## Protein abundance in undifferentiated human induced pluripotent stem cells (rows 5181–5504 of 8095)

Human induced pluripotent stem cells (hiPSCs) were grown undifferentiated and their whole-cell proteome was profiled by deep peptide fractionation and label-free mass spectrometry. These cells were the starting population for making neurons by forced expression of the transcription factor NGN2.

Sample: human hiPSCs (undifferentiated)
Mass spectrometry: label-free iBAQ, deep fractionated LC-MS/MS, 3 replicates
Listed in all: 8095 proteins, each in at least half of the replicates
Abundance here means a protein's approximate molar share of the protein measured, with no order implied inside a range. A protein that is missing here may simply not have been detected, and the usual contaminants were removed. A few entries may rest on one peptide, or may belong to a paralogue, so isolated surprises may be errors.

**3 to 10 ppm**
AAMDC (Mth938 domain-containing protein) [Q9H7C9]; ABCB6 (ATP-binding cassette sub-family B member 6) [Q9NP58]; ACTR3B (Actin-related protein 3B) [Q9P1U1]; ADGRA3 (Adhesion G protein-coupled receptor A3) [Q8IWK6]; ADM (Pro-adrenomedullin) [P35318]; AFAP1 (Actin filament-associated protein 1) [Q8N556]; AGPAT4 (1-acyl-sn-glycerol-3-phosphate acyltransferase delta) [Q9NRZ5]; AIG1 (Androgen-induced gene 1 protein) [Q9NVV5]; ALKBH8 (tRNA (carboxymethyluridine(34)-5-O)-methyltransferase ALKBH8) [Q96BT7]; ANKRD50 (Ankyrin repeat domain-containing protein 50) [Q9ULJ7]; ANTXR1 (Anthrax toxin receptor 1) [Q9H6X2]; APAF1 (Apoptotic protease-activating factor 1) [O14727]; APBA1 (Amyloid-beta A4 precursor protein-binding family A member 1) [Q02410]; APBB1 (Amyloid beta precursor protein binding family B member 1) [O00213]; APC (Adenomatous polyposis coli protein) [P25054].
APH1A (Gamma-secretase subunit APH-1A) [Q96BI3]; ARGLU1 (Arginine and glutamate-rich protein 1) [Q9NWB6]; ARHGAP10 (Rho GTPase-activating protein 10) [A1A4S6]; ARHGAP39 (Rho GTPase-activating protein 39) [Q9C0H5]; ARHGEF11 (Rho guanine nucleotide exchange factor 11) [O15085]; ARK2N (Protein ARK2N) [Q96B23]; ARL2BP (ADP-ribosylation factor-like protein 2-binding protein) [Q9Y2Y0]; ARL6IP6 (ADP-ribosylation factor-like protein 6-interacting protein 6) [Q8N6S5]; ARMH3 (Armadillo-like helical domain-containing protein 3) [Q5T2E6]; ARNT (Aryl hydrocarbon receptor nuclear translocator) [P27540]; ASTN1 (Astrotactin-1) [O14525]; ATG16L1 (Autophagy-related protein 16-1) [Q676U5]; ATP8A2 (Phospholipid-transporting ATPase IB) [Q9NTI2]; B4GAT1 (Beta-1,4-glucuronyltransferase 1) [O43505]; BAK1 (Bcl-2 homologous antagonist/killer) [Q16611].
BBS4 (BBSome complex member BBS4) [Q96RK4]; BCHE (Cholinesterase) [P06276]; BLOC1S5 (Biogenesis of lysosome-related organelles complex 1 subunit 5) [Q8TDH9]; BLTP3A (Bridge-like lipid transfer protein family member 3A) [Q6BDS2]; BORCS7 (BLOC-1-related complex subunit 7) [Q96B45]; BTD (Biotinidase) [P43251]; BUD13 (BUD13 homolog) [Q9BRD0]; C1GALT1 (Glycoprotein-N-acetylgalactosamine 3-beta-galactosyltransferase 1) [Q9NS00]; CALB2 (Calretinin) [P22676]; CANT1 (Soluble calcium-activated nucleotidase 1) [Q8WVQ1]; CAPN7 (Calpain-7) [Q9Y6W3]; CARNMT1 (Carnosine N-methyltransferase) [Q8N4J0]; CASKIN2 (Caskin-2) [Q8WXE0]; CASTOR2 (Cytosolic arginine sensor for mTORC1 subunit 2) [A6NHX0]; CBLB (E3 ubiquitin-protein ligase CBL-B) [Q13191].
CCDC90B (Coiled-coil domain-containing protein 90B, mitochondrial) [Q9GZT6]; CCDC91 (Coiled-coil domain-containing protein 91) [Q7Z6B0]; CCDC93 (Coiled-coil domain-containing protein 93) [Q567U6]; CCDC97 (Coiled-coil domain-containing protein 97) [Q96F63]; CCNC (Cyclin-C) [P24863]; CD320 (CD320 antigen) [Q9NPF0]; CDC42SE1 (CDC42 small effector protein 1) [Q9NRR8]; CEP250 (Centrosome-associated protein CEP250) [Q9BV73]; CEP55 (Centrosomal protein of 55 kDa) [Q53EZ4]; CERS1 (Ceramide synthase 1) [P27544]; CMTM6 (CKLF-like MARVEL transmembrane domain-containing protein 6) [Q9NX76]; COBL (Protein cordon-bleu) [O75128]; COMMD2 (COMM domain-containing protein 2) [Q86X83]; COQ8A (Atypical kinase COQ8A, mitochondrial) [Q8NI60]; COQ9 (Ubiquinone biosynthesis protein COQ9, mitochondrial) [O75208].
CORO2B (Coronin-2B) [Q9UQ03]; CRBN (Protein cereblon) [Q96SW2]; CRCP (DNA-directed RNA polymerase III subunit RPC9) [O75575]; CTDNEP1 (CTD nuclear envelope phosphatase 1) [O95476]; CYB561D2 (Transmembrane reductase CYB561D2) [O14569]; CYLD (Ubiquitin carboxyl-terminal hydrolase CYLD) [Q9NQC7]; DCAF11 (DDB1- and CUL4-associated factor 11) [Q8TEB1]; DCTN6 (Dynactin subunit 6) [O00399]; DECR2 (Peroxisomal 2,4-dienoyl-CoA reductase [(3E)-enoyl-CoA-producing]) [Q9NUI1]; DENND1A (DENN domain-containing protein 1A) [Q8TEH3]; DERL1 (Derlin-1) [Q9BUN8]; DERL2 (Derlin-2) [Q9GZP9]; DES (Desmin) [P17661]; DGUOK (Deoxyguanosine kinase, mitochondrial) [Q16854]; DHTKD1 (2-oxoadipate dehydrogenase complex component E1) [Q96HY7].
DHX40 (Probable ATP-dependent RNA helicase DHX40) [Q8IX18]; DIRAS1 (GTP-binding protein Di-Ras1) [O95057]; DLG4 (Disks large homolog 4) [P78352]; DOP1B (Protein DOP1B) [Q9Y3R5]; DROSHA (Ribonuclease 3) [Q9NRR4]; DSN1 (Kinetochore-associated protein DSN1 homolog) [Q9H410]; DUS1L (tRNA-dihydrouridine(16/17) synthase [NAD(P)(+)]-like) [Q6P1R4]; DVL1 (Segment polarity protein dishevelled homolog DVL-1) [O14640]; DYNC2I2 (Cytoplasmic dynein 2 intermediate chain 2) [Q96EX3]; ELAPOR2 (Endosome/lysosome-associated apoptosis and autophagy regulator family member 2) [A8MWY0]; ELL (RNA polymerase II elongation factor ELL) [P55199]; ENOSF1 (Mitochondrial enolase superfamily member 1) [Q7L5Y1]; EPHX2 (Bifunctional epoxide hydrolase 2) [P34913]; ETFDH (Electron transfer flavoprotein-ubiquinone oxidoreductase, mitochondrial) [Q16134]; FDX2 (Ferredoxin-2, mitochondrial) [Q6P4F2].
FEM1B (Protein fem-1 homolog B) [Q9UK73]; FHIP2A (FHF complex subunit HOOK interacting protein 2A) [Q5W0V3]; FMNL3 (Formin-like protein 3) [Q8IVF7]; FN1 (Fibronectin) [P02751]; FN3K (Fructosamine-3-kinase) [Q9H479]; FXN (Frataxin, mitochondrial) [Q16595]; GALE (UDP-glucose 4-epimerase) [Q14376]; GALNT12 (Polypeptide N-acetylgalactosaminyltransferase 12) [Q8IXK2]; GBA1 (Lysosomal acid glucosylceramidase) [P04062]; GFRA1 (GDNF family receptor alpha-1) [P56159]; GGCX (Vitamin K-dependent gamma-carboxylase) [P38435]; GHDC (GH3 domain-containing protein) [Q8N2G8]; GIT2 (ARF GTPase-activating protein GIT2) [Q14161]; GK (Glycerol kinase) [P32189]; GLRX (Glutaredoxin-1) [P35754].
GMEB1 (Glucocorticoid modulatory element-binding protein 1) [Q9Y692]; GMEB2 (Glucocorticoid modulatory element-binding protein 2) [Q9UKD1]; GPAT4 (Glycerol-3-phosphate acyltransferase 4) [Q86UL3]; GPR107 (Protein GPR107) [Q5VW38]; GXYLT1 (Glucoside xylosyltransferase 1) [Q4G148]; HACD2 (Very-long-chain (3R)-3-hydroxyacyl-CoA dehydratase 2) [Q6Y1H2]; HAUS2 (HAUS augmin-like complex subunit 2) [Q9NVX0]; HDHD3 (Haloacid dehalogenase-like hydrolase domain-containing protein 3) [Q9BSH5]; HEATR5A (HEAT repeat-containing protein 5A) [Q86XA9]; HINT3 (Adenosine 5'-monophosphoramidase HINT3) [Q9NQE9]; HOMER3 (Homer protein homolog 3) [Q9NSC5]; HOXB9 (Homeobox protein Hox-B9) [P17482]; HPS6 (BLOC-2 complex member HPS6) [Q86YV9]; HSCB (Iron-sulfur cluster co-chaperone protein HscB) [Q8IWL3]; HSD17B11 (Estradiol 17-beta-dehydrogenase 11) [Q8NBQ5].
IFT122 (Intraflagellar transport protein 122 homolog) [Q9HBG6]; IFT172 (Intraflagellar transport protein 172 homolog) [Q9UG01]; IFT22 (Intraflagellar transport protein 22 homolog) [Q9H7X7]; INF2 (Inverted formin-2) [Q27J81]; IQCB1 (IQ calmodulin-binding motif-containing protein 1) [Q15051]; ITGB8 (Integrin beta-8) [P26012]; ITPR3 (Inositol 1,4,5-trisphosphate-gated calcium channel ITPR3) [Q14573]; JAGN1 (Protein jagunal homolog 1) [Q8N5M9]; KBTBD11 (Kelch repeat and BTB domain-containing protein 11) [O94819]; KBTBD8 (Kelch repeat and BTB domain-containing protein 8) [Q8NFY9]; KCT2 (Keratinocyte-associated transmembrane protein 2) [Q8NC54]; KDM1B (Lysine-specific histone demethylase 2) [Q8NB78]; KIAA0930 (Uncharacterized protein KIAA0930) [Q6ICG6]; KIAA1671 (Uncharacterized protein KIAA1671) [Q9BY89]; KIF13B (Kinesin-like protein KIF13B) [Q9NQT8].
KMT2A (Histone-lysine N-methyltransferase 2A) [Q03164]; KNL1 (Outer kinetochore KNL1 complex subunit KNL1) [Q8NG31]; L3MBTL2 (Lethal(3)malignant brain tumor-like protein 2) [Q969R5]; LNPK (Endoplasmic reticulum junction formation protein lunapark) [Q9C0E8]; LRCH4 (Leucine-rich repeat and calponin homology domain-containing protein 4) [O75427]; LRRC20 (Leucine-rich repeat-containing protein 20) [Q8TCA0]; LTBP1 (Latent-transforming growth factor beta-binding protein 1) [Q14766]; LXN (Latexin) [Q9BS40]; MAP3K20 (Mitogen-activated protein kinase kinase kinase 20) [Q9NYL2]; MBLAC2 (Acyl-coenzyme A thioesterase MBLAC2) [Q68D91]; MBTD1 (MBT domain-containing protein 1) [Q05BQ5]; MCAT (Malonyl-CoA-acyl carrier protein transacylase, mitochondrial) [Q8IVS2]; MED11 (Mediator of RNA polymerase II transcription subunit 11) [Q9P086]; MED18 (Mediator of RNA polymerase II transcription subunit 18) [Q9BUE0]; MEF2D (Myocyte-specific enhancer factor 2D) [Q14814].
METTL15 (12S rRNA N(4)-cytidine methyltransferase METTL15) [A6NJ78]; METTL21A (Protein N-lysine methyltransferase METTL21A) [Q8WXB1]; MEX3D (RNA-binding protein MEX3D) [Q86XN8]; Mgu (Uroporphyrinogen-III synthase) [P10746]; MIEN1 (Migration and invasion enhancer 1) [Q9BRT3]; MLYCD (Malonyl-CoA decarboxylase, mitochondrial) [O95822]; MMADHC (Cobalamin trafficking protein CblD) [Q9H3L0]; MOCS2 (Molybdopterin synthase catalytic subunit) [O96007]; MRPL34 (Large ribosomal subunit protein bL34m) [Q9BQ48]; MRPL55 (Large ribosomal subunit protein mL55) [Q7Z7F7]; MRS2 (Magnesium transporter MRS2 homolog, mitochondrial) [Q9HD23]; MSL1 (Male-specific lethal 1 homolog) [Q68DK7]; MTARC1 (Mitochondrial amidoxime-reducing component 1) [Q5VT66]; MTF2 (Metal-response element-binding transcription factor 2) [Q9Y483]; MTHFR (Methylenetetrahydrofolate reductase (NADPH)) [P42898].
MTIF2 (Translation initiation factor IF-2, mitochondrial) [P46199]; MYO9A (Unconventional myosin-IXa) [B2RTY4]; MYT1L (Myelin transcription factor 1-like protein) [Q9UL68]; NAGLU (Alpha-N-acetylglucosaminidase) [P54802]; NCKIPSD (NCK-interacting protein with SH3 domain) [Q9NZQ3]; NDRG4 (Protein NDRG4) [Q9ULP0]; NEK3 (Serine/threonine-protein kinase Nek3) [P51956]; NEU1 (Sialidase-1) [Q99519]; NFATC2IP (NFATC2-interacting protein) [Q8NCF5]; NLGN2 (Neuroligin-2) [Q8NFZ4]; NME6 (Nucleoside diphosphate kinase 6) [O75414]; NRP2 (Neuropilin-2) [O60462]; NSMAF (Protein FAN) [Q92636]; NSMCE4A (Non-structural maintenance of chromosomes element 4 homolog A) [Q9NXX6]; NSRP1 (Nuclear speckle splicing regulatory protein 1) [Q9H0G5].
NTHL1 (Endonuclease III-like protein 1) [P78549]; NUBP2 (Cytosolic Fe-S cluster assembly factor NUBP2) [Q9Y5Y2]; NUP42 (Nucleoporin NUP42) [O15504]; NYNRIN (Protein NYNRIN) [Q9P2P1]; OSTF1 (Osteoclast-stimulating factor 1) [Q92882]; OTULIN (Ubiquitin thioesterase otulin) [Q96BN8]; OTX2 (Homeobox protein OTX2) [P32243]; PAK5 (Serine/threonine-protein kinase PAK 5) [Q9P286]; PAN2 (PAN2-PAN3 deadenylation complex catalytic subunit PAN2) [Q504Q3]; PBX1 (Pre-B-cell leukemia transcription factor 1) [P40424]; PDLIM4 (PDZ and LIM domain protein 4) [P50479]; PEDS1 (Plasmanylethanolamine desaturase 1) [A5PLL7]; PEX6 (Peroxisomal ATPase PEX6) [Q13608]; PHF10 (PHD finger protein 10) [Q8WUB8]; PHRF1 (PHD and RING finger domain-containing protein 1) [Q9P1Y6].
PI4K2A (Phosphatidylinositol 4-kinase type 2-alpha) [Q9BTU6]; PIGG (GPI ethanolamine phosphate transferase 2, catalytic subunit) [Q5H8A4]; PIGU (GPI-anchor transamidase component PIGU) [Q9H490]; PLCB4 (1-phosphatidylinositol 4,5-bisphosphate phosphodiesterase beta-4) [Q15147]; PLCD1 (1-phosphatidylinositol 4,5-bisphosphate phosphodiesterase delta-1) [P51178]; PLCH1 (1-phosphatidylinositol 4,5-bisphosphate phosphodiesterase eta-1) [Q4KWH8]; PLD2 (Phospholipase D2) [O14939]; PLEKHF2 (Pleckstrin homology domain-containing family F member 2) [Q9H8W4]; PLXNA2 (Plexin-A2) [O75051]; PMM1 (Phosphomannomutase 1) [Q92871]; PNMA1 (Paraneoplastic antigen Ma1) [Q8ND90]; POGLUT3 (Protein O-glucosyltransferase 3) [Q7Z4H8]; PPCDC (Phosphopantothenoylcysteine decarboxylase) [Q96CD2]; PPM1E (Protein phosphatase 1E) [Q8WY54]; PPP2R3A (Serine/threonine-protein phosphatase 2A regulatory subunit B'' subunit alpha) [Q06190].
PRAG1 (Inactive tyrosine-protein kinase PRAG1) [Q86YV5]; PSD2 (PH and SEC7 domain-containing protein 2) [Q9BQI7]; PUDP (Pseudouridine-5'-phosphatase) [Q08623]; PUS7L (Pseudouridylate synthase PUS7L) [Q9H0K6]; PVR (Poliovirus receptor) [P15151]; PYGO2 (Pygopus homolog 2) [Q9BRQ0]; QSOX2 (Sulfhydryl oxidase 2) [Q6ZRP7]; RAB3D (Ras-related protein Rab-3D) [O95716]; RAD51AP1 (RAD51-associated protein 1) [Q96B01]; RAD54B (DNA repair and recombination protein RAD54B) [Q9Y620]; RAG1 (V(D)J recombination-activating protein 1) [P15918]; RALGPS2 (Ras-specific guanine nucleotide-releasing factor RalGPS2) [Q86X27]; RAP1GAP (Rap1 GTPase-activating protein 1) [P47736]; RAP1GAP2 (Rap1 GTPase-activating protein 2) [Q684P5]; RBCK1 (RanBP-type and C3HC4-type zinc finger-containing protein 1) [Q9BYM8].
RBM15B (Putative RNA-binding protein 15B) [Q8NDT2]; REM2 (GTP-binding protein REM 2) [Q8IYK8]; REPIN1 (DNA-binding protein REPIN1) [Q9BWE0]; RER1 (Protein RER1) [O15258]; REXO1 (RNA exonuclease 1 homolog) [Q8N1G1]; REXO4 (RNA exonuclease 4) [Q9GZR2]; RIC8B (Chaperone Ric-8B) [Q9NVN3]; RING1 (E3 ubiquitin-protein ligase RING1) [Q06587]; RINT1 (RAD50-interacting protein 1) [Q6NUQ1]; RLIG1 (RNA ligase 1) [Q8N999]; RMND5A (E3 ubiquitin-protein transferase RMND5A) [Q9H871]; RNF31 (E3 ubiquitin-protein ligase RNF31) [Q96EP0]; RPS6KB1 (Ribosomal protein S6 kinase beta-1) [P23443]; RRAGC (Ras-related GTP-binding protein C) [Q9HB90]; RRP8 (Ribosomal RNA-processing protein 8) [O43159].
RSL24D1 (Probable ribosome biogenesis protein RLP24) [Q9UHA3]; S100A10 (Protein S100-A10) [P60903]; SAR1B (Small COPII coat GTPase SAR1B) [Q9Y6B6]; SARM1 (NAD(+) hydrolase SARM1) [Q6SZW1]; SCAF1 (Splicing factor, arginine/serine-rich 19) [Q9H7N4]; SCAI (Protein SCAI) [Q8N9R8]; SCARB1 (Scavenger receptor class B member 1) [Q8WTV0]; SCG2 (Secretogranin-2) [P13521]; SECISBP2 (Selenocysteine insertion sequence-binding protein 2) [Q96T21]; SELENOO (Protein adenylyltransferase SelO, mitochondrial) [Q9BVL4]; SFXN5 (Sideroflexin-5) [Q8TD22]; SGTB (Small glutamine-rich tetratricopeptide repeat-containing protein beta) [Q96EQ0]; SHARPIN (Sharpin) [Q9H0F6]; SHCBP1 (SHC SH2 domain-binding protein 1) [Q8NEM2]; SHISA2 (Protein shisa-2 homolog) [Q6UWI4].
SHPRH (E3 ubiquitin-protein ligase SHPRH) [Q149N8]; SIN3B (Paired amphipathic helix protein Sin3b) [O75182]; SLC20A2 (Sodium-dependent phosphate transporter 2) [Q08357]; SLC7A6OS (Probable RNA polymerase II nuclear localization protein SLC7A6OS) [Q96CW6]; SLFN13 (Schlafen family member 13) [Q68D06]; SMAD3 (Mothers against decapentaplegic homolog 3) [P84022]; SMPD1 (Sphingomyelin phosphodiesterase) [P17405]; SNX15 (Sorting nexin-15) [Q9NRS6]; SNX29 (Sorting nexin-29) [Q8TEQ0]; SPC25 (Kinetochore protein Spc25) [Q9HBM1]; SPTY2D1 (Protein SPT2 homolog) [Q68D10]; SRCAP (Helicase SRCAP) [Q6ZRS2]; SRCIN1 (SRC kinase signaling inhibitor 1) [Q9C0H9]; STEEP1 (STING ER exit protein) [Q9H5V9]; STK32C (Serine/threonine-protein kinase 32C) [Q86UX6].
SYNJ1 (Synaptojanin-1) [O43426]; SYNM (Synemin) [O15061]; TCP11L1 (T-complex protein 11-like protein 1) [Q9NUJ3]; TEX264 (Testis-expressed protein 264) [Q9Y6I9]; TGFBR1 (TGF-beta receptor type-1) [P36897]; THAP11 (THAP domain-containing protein 11) [Q96EK4]; TIMM10B (Mitochondrial import inner membrane translocase subunit Tim10 B) [Q9Y5J6]; TM7SF2 (Delta(14)-sterol reductase TM7SF2) [O76062]; TM9SF1 (Transmembrane 9 superfamily member 1) [O15321]; TMEM126B (Complex I assembly factor TMEM126B, mitochondrial) [Q8IUX1]; TMEM275 (Transmembrane protein 275) [A0A0U1RQS6]; TMEM68 (DGAT1/2-independent enzyme synthesizing storage lipids) [Q96MH6]; TNFRSF10B (Tumor necrosis factor receptor superfamily member 10B) [O14763]; TNFRSF8 (Tumor necrosis factor receptor superfamily member 8) [P28908]; TOLLIP (Toll-interacting protein) [Q9H0E2].
TOMM5 (Mitochondrial import receptor subunit TOM5 homolog) [Q8N4H5]; TRAF4 (TNF receptor-associated factor 4) [Q9BUZ4]; TRAM1 (Translocating chain-associated membrane protein 1) [Q15629]; TRAPPC9 (Trafficking protein particle complex subunit 9) [Q96Q05]; TRIM26 (Tripartite motif-containing protein 26) [Q12899]; TSC1 (Hamartin) [Q92574]; TSPAN13 (Tetraspanin-13) [O95857]; TSPYL1 (Testis-specific Y-encoded-like protein 1) [Q9H0U9]; TUBGCP4 (Gamma-tubulin complex component 4) [Q9UGJ1]; TWSG1 (Twisted gastrulation protein homolog 1) [Q9GZX9]; UBE2D3 (Ubiquitin-conjugating enzyme E2 D3) [P61077]; UBE2F (NEDD8-conjugating enzyme UBE2F) [Q969M7]; UBE2L6 (Ubiquitin/ISG15-conjugating enzyme E2 L6) [O14933]; UBTD2 (Ubiquitin domain-containing protein 2) [Q8WUN7]; UBXN6 (UBX domain-containing protein 6) [Q9BZV1].
UQCC3 (Ubiquinol-cytochrome-c reductase complex assembly factor 3) [Q6UW78]; USP32 (Ubiquitin carboxyl-terminal hydrolase 32) [Q8NFA0]; USP34 (Ubiquitin carboxyl-terminal hydrolase 34) [Q70CQ2]; USP42 (Ubiquitin carboxyl-terminal hydrolase 42) [Q9H9J4]; UXT (Protein UXT) [Q9UBK9]; VMP1 (Vacuole membrane protein 1) [Q96GC9]; VPS39 (Vam6/Vps39-like protein) [Q96JC1]; VPS50 (Syndetin) [Q96JG6]; VPS8 (Vacuolar protein sorting-associated protein 8 homolog) [Q8N3P4]; WDFY2 (WD repeat and FYVE domain-containing protein 2) [Q96P53]; WDR24 (GATOR2 complex protein WDR24) [Q96S15]; WDR45 (WD repeat domain phosphoinositide-interacting protein 4) [Q9Y484]; WDR55 (WD repeat-containing protein 55) [Q9H6Y2]; YIPF3 (Protein YIPF3) [Q9GZM5]; YIPF6 (Protein YIPF6) [Q96EC8].
ZBED5 (Zinc finger BED domain-containing protein 5) [Q49AG3]; ZFYVE1 (Zinc finger FYVE domain-containing protein 1) [Q9HBF4]; ZKSCAN8 (Zinc finger protein with KRAB and SCAN domains 8) [Q15776]; ZNF286A (Zinc finger protein 286A) [Q9HBT8]; ZNF362 (Zinc finger protein 362) [Q5T0B9]; ZNF512B (Zinc finger protein 512B) [Q96KM6]; ZNF579 (Zinc finger protein 579) [Q8NAF0]; ZNF629 (Zinc finger protein 629) [Q9UEG4]; ZNF668 (Zinc finger protein 668) [Q96K58].